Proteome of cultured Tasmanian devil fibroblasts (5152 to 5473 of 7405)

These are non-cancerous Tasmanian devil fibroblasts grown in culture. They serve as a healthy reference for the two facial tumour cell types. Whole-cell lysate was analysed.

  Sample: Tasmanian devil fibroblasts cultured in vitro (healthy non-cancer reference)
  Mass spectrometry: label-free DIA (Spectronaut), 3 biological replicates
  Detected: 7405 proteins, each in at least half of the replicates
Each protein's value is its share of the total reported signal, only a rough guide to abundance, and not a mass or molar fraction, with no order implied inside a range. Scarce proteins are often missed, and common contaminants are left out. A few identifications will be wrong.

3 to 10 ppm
Methylated-DNA-[protein]-cysteine S-methyltransferase DNA binding domain-containing protein (A0A7N4NS64); Peptidase M1 leukotriene A4 hydrolase/aminopeptidase C-terminal domain-containing protein (A0A7N4P086); Transmembrane protein 260 (A0A7N4PS66); Alanine--tRNA ligase (AARS2); Protein Abitram (ABITRAM); Acyl-CoA dehydrogenase family member 10 (ACAD10); tubulin-glutamate carboxypeptidase (AGTPBP1); Aryl hydrocarbon receptor (AHR); Axin interactor, dorsalization associated (AIDA); RNA demethylase ALKBH5 (ALKBH5); Angel homolog 2 (ANGEL2); Ankyrin 3 (ANK3); Ankyrin repeat domain containing 50 (ANKRD50); Ankyrin repeat and zinc finger peptidyl tRNA hydrolase 1 (ANKZF1); ANTXR cell adhesion molecule 1 (ANTXR1); AP complex subunit beta (AP4B1); Apolipoprotein E (APOE); ArfGAP with RhoGAP domain, ankyrin repeat and PH domain 1 (ARAP1); Rho guanine nucleotide exchange factor 4 (ARHGEF4); ADP ribosylation factor like GTPase 5B (ARL5B); Anti-silencing function 1B histone chaperone (ASF1B).
Acetylserotonin O-methyltransferase like (ASMTL); ATP synthase subunit a (ATP6); All-trans retinoic acid induced differentiation factor (ATRAID); Bromodomain adjacent to zinc finger domain 1A (BAZ1A); BCAS3 microtubule associated cell migration factor (BCAS3); Biogenesis of lysosomal organelles complex 1 subunit 4 (BLOC1S4); Bromodomain containing 2 (BRD2); BTB domain containing 1 (BTBD1); BUB1 mitotic checkpoint serine/threonine kinase B (BUB1B); C1q and TNF related 1 (C1QTNF1); Uncharacterized protein (C4H1orf21); Chromosome 7 open reading frame 25 (C7orf25); Chromosome 7 open reading frame 50 (C7orf50); Cell adhesion molecule 1 (CADM1); Chromobox 8 (CBX8); Coiled-coil domain containing 134 (CCDC134); Coiled-coil domain containing 137 (CCDC137); Cyclin B2 (CCNB2); Cyclin D1 (CCND1); Cyclin Y (CCNY); Cyclin-like domain-containing protein (CCNYL1).
Chaperonin containing TCP1 subunit 6B (CCT6B); CD200 molecule (CD200); Codanin 1 (CDAN1); CDC42 effector protein 3 (CDC42EP3); Cadherin 4 (CDH4); Cerebellar degeneration related protein 2 like (CDR2L); CEBPZ opposite strand (CEBPZOS); EF-hand domain-containing protein (CETN2); Chromatin assembly factor 1 subunit A (CHAF1A); IMS import disulfide relay-system CHCH-CHCH-like Cx9C domain-containing protein (CHCHD5); Chromodomain-helicase-DNA-binding protein 8 (CHD8); CLK4 associating serine/arginine rich protein (CLASRP); CDC like kinase 3 (CLK3); CLN6 transmembrane ER protein (CLN6); Metal transporter (CNNM3); Cardiolipin synthase 1 (CRLS1); Ciliary rootlet coiled-coil, rootletin (CROCC); Hexosyltransferase (CSGALNACT2); protein-serine/threonine phosphatase (CTDP1); CWC25 spliceosome associated protein homolog (CWC25); CXXC-type zinc finger protein 1 (CXXC1).
CYFIP related Rac1 interactor A (CYRIA); Cytohesin 2 (CYTH2); Dishevelled binding antagonist of beta catenin 3 (DACT3); DExD/H-box helicase 60 (DDX60); DENN domain containing 6A (DENND6A); Dehydrogenase/reductase X-linked (DHRSX); RNA helicase (DHX38); DMAP1-binding domain-containing protein (DIP2A); FAM69 N-terminal domain-containing protein (DIPK1A); Acyl-CoA thioester hydrolase/bile acid-CoA amino acid N-acetyltransferase domain-containing protein (DNAL1); Dpy-19 like C-mannosyltransferase 3 (DPY19L3); Sister chromatid cohesion protein DCC1 (DSCC1); D-aminoacyl-tRNA deacylase (DTD2); Dual specificity phosphatase 19 (DUSP19); Dynein cytoplasmic 2 heavy chain 1 (DYNC2H1); EGF containing fibulin extracellular matrix protein 2 (EFEMP2); EFR3 homolog B (EFR3B); EGF like, fibronectin type III and laminin G domains (EGFLAM); Elongator complex protein 4 (ELP4); Uncharacterized protein (EMSY); Ectonucleoside triphosphate diphosphohydrolase 1 (ENTPD1).
Ectonucleoside triphosphate diphosphohydrolase 2 (ENTPD2); Epoxide hydrolase 4 (EPHX4); Exostosin like glycosyltransferase 3 (EXTL3); Fas apoptotic inhibitory molecule (FAIM); Protein FAM32A (FAM32A); Family with sequence similarity 83 member G (FAM83G); F-box and leucine rich repeat protein 18 (FBXL18); F-box protein 30 (FBXO30); Fucose kinase (FCSK); Protein FMC1 homolog (FMC1); Forkhead box protein O1 (FOXO1); Ferritin (FTL); Eukaryotic translation initiation factor 4E nuclear import factor 1 (G3WJI1); Polypeptide N-acetylgalactosaminyltransferase (GALNT14); Gem-associated protein 2 (GEMIN2); Glucose-fructose oxidoreductase domain containing 2 (GFOD2); GIT ArfGAP 1 (GIT1); mRNA export factor GLE1 (GLE1); Glypican 1 (GPC1); G protein-coupled receptor kinase (GRK3); General transcription factor IIH subunit 1 (GTF2H1).
General transcription factor IIIC subunit 1 (GTF3C1); General transcription factor IIIC subunit 2 (GTF3C2); GULP PTB domain containing engulfment adaptor 1 (GULP1); Neurexin/syndecan/glycophorin C domain-containing protein (GYPC); Hyaluronan binding protein 4 (HABP4); HAUS augmin like complex subunit 4 (HAUS4); HECT-type E3 ubiquitin transferase (HERC2); High mobility group AT-hook 1 (HMGA1); Homer scaffold protein 1 (HOMER1); Checkpoint protein HUS1 (HUS1); Intraflagellar transport 122 (IFT122); Inflammation and lipid regulator with UBA-like and NBR1-like domains (ILRUN); Vps72/YL1 C-terminal domain-containing protein (INO80C); Uncharacterized protein (INTS15); Integrator complex subunit 6 (INTS6); Interferon regulatory factor 2 (IRF2); FeS cluster biogenesis domain-containing protein (ISCA1); Integrin beta (ITGB8); Inositol 1,4,5-trisphosphate receptor type 1 (ITPR1); histone acetyltransferase (KAT6B); Potassium channel tetramerization domain containing 3 (KCTD3).
[histone H3]-trimethyl-L-lysine(4) demethylase (KDM5B); RNase NYN domain-containing protein (KHNYN); Putative monooxygenase p33MONOX (KIAA1191); Kinesin family member 14 (KIF14); Kinesin family member 15 (KIF15); Kinesin-like protein (KIF2C); non-specific serine/threonine protein kinase (KSR1); Putative lipoyltransferase 2, mitochondrial (LIPT2); Mitochondrial inner membrane protease subunit (LOC100913481); Sulfotransferase (LOC100915994); IF rod domain-containing protein (LOC100916313); NF-kappa-B-activating protein C-terminal domain-containing protein (LOC100916475); NACHT domain-containing protein (LOC100919594); Nucleoporin NSP1-like C-terminal domain-containing protein (LOC100920717); Protein HIRA (LOC100920800); RING-type E3 ubiquitin transferase (LOC100921739); Cytochrome c oxidase copper chaperone COX11 (LOC100924752); Myotubularin phosphatase domain-containing protein (LOC100927256); Lys-63-specific deubiquitinase (LOC100927276); Cytochrome P450 (LOC100931836); Inter-alpha-trypsin inhibitor heavy chain 4 (LOC100932429).
POM121 transmembrane nucleoporin C (LOC100934794); Peptidase M60 domain-containing protein (LOC116419411); Macoilin (MACO1); Mitotic arrest deficient 1 like 1 (MAD1L1); alpha-1,2-Mannosidase (MAN1A2); Mitogen-activated protein kinase kinase 7 (MAP2K7); Membrane bound O-acyltransferase domain containing 2 (MBOAT2); PCI domain-containing protein (MCM3AP); Mediator of RNA polymerase II transcription subunit 22 (MED22); receptor protein-tyrosine kinase (MET); Micro-fibrillar-associated protein 1 C-terminal domain-containing protein (MFAP1); Ubiquitin carboxyl-terminal hydrolase (MINDY1); Mitochondrial intermediate peptidase (MIPEP); Muskelin 1 (MKLN1); MLLT1 super elongation complex subunit (MLLT1); Mitochondrial inner membrane protein MPV17 (MPV17); Mitochondrial ribosomal protein L27 (MRPL27); Large ribosomal subunit protein mL43 (MRPL43); Small ribosomal subunit protein uS12m (MRPS12); Mitochondrial ribosomal protein S18C (MRPS18C); Mitochondrial ribosome recycling factor (MRRF).
Myosin binding protein H (MYBPH); Myosin heavy chain 8 (MYH8); N-alpha-acetyltransferase 30, NatC catalytic subunit (NAA30); N-alpha-acetyltransferase 38, NatC auxiliary subunit (NAA38); N-acetyltransferase domain-containing protein (NAT9); Neural cell adhesion molecule 1 (NCAM1); NCBP2 antisense 2 (head to head) (NCBP2AS2); NHS like 3 (NHSL3); Nischarin (NISCH); NOP9 nucleolar protein (NOP9); E3 SUMO-protein ligase NSE2 (NSMCE2); Non-structural maintenance of chromosomes element 4 (NSMCE4A); NOP2/Sun RNA methyltransferase 4 (NSUN4); Nucleolar and spindle associated protein 1 (NUSAP1); Olfactomedin like 2B (OLFML2B); Oxysterol-binding protein (OSBPL10); Oxysterol-binding protein (OSBPL1A); ubiquitinyl hydrolase 1 (OTUD4); ubiquitinyl hydrolase 1 (OTUD5); Oxidoreductase NAD binding domain containing 1 (OXNAD1); Pantothenate kinase 3 (PANK3).
Pannexin (PANX1); polynucleotide adenylyltransferase (PAPOLG); Poly [ADP-ribose] polymerase (PARP3); Programmed cell death protein 4 (PDCD4); Phosphodiesterase (PDE2A); Platelet-derived growth factor receptor alpha (PDGFRA); PDZ domain containing 8 (PDZD8); Peroxisomal assembly protein PEX3 (PEX3); Peroxin-7 (PEX7); Phosphorylated adapter RNA export protein (PHAX); Phosphorylase b kinase regulatory subunit (PHKA2); PH domain and leucine rich repeat protein phosphatase 2 (PHLPP2); GPI ethanolamine phosphate transferase 2 (PIGG); 1-phosphatidylinositol-3-phosphate 5-kinase (PIKFYVE); Polycystin 2, transient receptor potential cation channel (PKD2); Plakophilin 4 (PKP4); Proteolipid protein 1 (PLP1); Peptidase M20 domain containing 1 (PM20D1); Peptidase M20 domain containing 2 (PM20D2); PNKD metallo-beta-lactamase domain containing (PNKD); pyridoxal 5'-phosphate synthase (PNPO).
DNA-directed RNA polymerase subunit (POLR3A); Proteasome maturation protein (POMP); PPFIA binding protein 2 (PPFIBP2); Periphilin 1 (PPHLN1); Peptidyl-prolyl cis-trans isomerase (PPIL4); Proline rich mitotic checkpoint control factor (PRCC); Phosphatidylinositol-3,4,5-trisphosphate dependent Rac exchange factor 1 (PREX1); DNA-dependent protein kinase catalytic subunit (PRKDC); Proteasome assembly chaperone 4 (PSMG4); Protein prenyltransferase alpha subunit repeat containing 1 (PTAR1); Protein tyrosine phosphatase mitochondrial 1 (PTPMT1); Protein tyrosine phosphatase receptor type E (PTPRE); Rabaptin, RAB GTPase binding effector protein 1 (RABEP1); RING-type E3 ubiquitin transferase (RAD18); RAN binding protein 10 (RANBP10); Rap guanine nucleotide exchange factor 6 (RAPGEF6); RB transcriptional corepressor 1 (RB1); RB1 inducible coiled-coil 1 (RB1CC1); RanBP-type and C3HC4-type zinc finger-containing protein 1 (RBCK1); RNA binding motif protein 6 (RBM6); Raftlin, lipid raft linker 1 (RFTN1).
Regulator of G protein signaling 14 (RGS14); non-specific serine/threonine protein kinase (RIOK2); Receptor interacting serine/threonine kinase 2 (RIPK2); Ring finger protein 113A (RNF113A); E3 ubiquitin protein ligase (RNF20); Ring finger protein 217 (RNF217); RBR-type E3 ubiquitin transferase (RNF31); Roundabout guidance receptor 1 (ROBO1); Ribosomal protein S6 kinase (RPS6KA2); Ribonucleotide reductase regulatory TP53 inducible subunit M2B (RRM2B); Sacsin molecular chaperone (SACS); Sec1 family domain containing 2 (SCFD2); Short coiled-coil protein (SCOC); SCY1 like pseudokinase 3 (SCYL3); Succinate dehydrogenase [ubiquinone] cytochrome b small subunit (SDHD); Semaphorin 3B (SEMA3B); Vesicle transport protein (SFT2D1); SH3 domain binding protein 1 (SH3BP1); Suppressor of IKBKE 1 (SIKE1); NAD-dependent protein deacylase sirtuin-5, mitochondrial (SIRT5); Solute carrier family 15 member 4 (SLC15A4).
Major facilitator superfamily (MFS) profile domain-containing protein (SLC37A3); Sodium/hydrogen exchanger (SLC9A6); Pre-mRNA-splicing factor SLU7 (SLU7); SWI/SNF related, matrix associated, actin dependent regulator of chromatin, subfamily a, member 2 (SMARCA2); RecF/RecN/SMC N-terminal domain-containing protein (SMC6); sphingomyelin phosphodiesterase (SMPD2); Sorting nexin 15 (SNX15); Sorbin and SH3 domain containing 1 (SORBS1); SOS Ras/Rac guanine nucleotide exchange factor 1 (SOS1); Sperm associated antigen 5 (SPAG5); Spindlin 1 (SPIN1); Signal peptide peptidase like 2B (SPPL2B); Protein SPT2 homolog (SPTY2D1); Serine/threonine kinase 17b (STK17B); non-specific serine/threonine protein kinase (STK4); Spermatid perinuclear RNA-binding protein (STRBP); Pre-mRNA-splicing factor SYF2 (SYF2); Syncoilin, intermediate filament protein (SYNC); TATA-box binding protein associated factor 3 (TAF3); threonine--tRNA ligase (TARS3); Tafazzin family protein (TAZ).
TBC1 domain family member 1 (TBC1D1); TBC1 domain containing kinase (TBCK); Telomere length regulation protein TEL2 homolog (TELO2); TEPSIN adaptor related protein complex 4 accessory protein (TEPSIN); Testis expressed 14, intercellular bridge forming factor (TEX14); SMP-LTD domain-containing protein (TEX2); Threonine synthase like 1 (THNSL1); Mitochondrial import inner membrane translocase subunit Tim21 (TIMM21); Transmembrane and coiled-coil domain family 3 (TMCC3); Transmembrane p24 trafficking protein 3 (TMED3); Transmembrane protein 135 (TMEM135); Transmembrane protein 199 (TMEM199); Transmembrane protein 245 (TMEM245); Transmembrane protein 59 (TMEM59); Troponin T2, cardiac type (TNNT2); Tumor protein p53 binding protein 1 (TP53BP1); Trafficking protein particle complex 9 (TRAPPC9); RING-type E3 ubiquitin transferase (TRIM33); Mitochondrial tRNA-specific 2-thiouridylase 1 (TRMU); Tubby-like protein (TULP3); polynucleotide adenylyltransferase (TUT1).
Thymidylate synthase (TYMS); UBX domain protein 2A (UBXN2A); UDP glycosyltransferase 8 (UGT8); E3 ubiquitin-protein ligase UHRF (UHRF2); URB2 ribosome biogenesis homolog (URB2); Upstream transcription factor 2, c-fos interacting (USF2); Ubiquitin specific peptidase 19 (USP19); Ubiquitin specific peptidase 28 (USP28); Vir like m6A methyltransferase associated (VIRMA); VPS37B subunit of ESCRT-I (VPS37B); Vacuolar protein sorting-associated protein 52 homolog (VPS52); VPS8 subunit of CORVET complex (VPS8); V-set and immunoglobulin domain containing 10 (VSIG10); von Willebrand factor A domain containing 8 (VWA8); WD repeat domain 13 (WDR13); WD repeat domain 19 (WDR19); Uncharacterized protein (WDR45); WD repeat-containing protein 55 (WDR55); WD repeat domain 81 (WDR81); Threonylcarbamoyl-AMP synthase (YRDC); Zyg-11 related cell cycle regulator (ZER1).
Zinc finger FYVE domain-containing protein 26 (ZFYVE26); Zinc finger MYM-type containing 2 (ZMYM2); Zinc finger MYND-type containing 11 (ZMYND11); Zinc finger protein 277 (ZNF277); Zinc finger protein 740 (ZNF740); Zinc finger protein 830 (ZNF830); Zinc finger SWIM-type containing 8 (ZSWIM8).